## efr3b (Protein EFR3 homolog B), Danio rerio

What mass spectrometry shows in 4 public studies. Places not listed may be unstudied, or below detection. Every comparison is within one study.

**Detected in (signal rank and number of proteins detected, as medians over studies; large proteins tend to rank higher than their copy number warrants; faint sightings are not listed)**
- brain — no. 330 of 800 (1 study)
- retina — no. 570 of 1300 (1 study)
- sperm — no. 3000 of 4700 (1 study)
- PAC2 cells — no. 4300 of 6400 (1 study)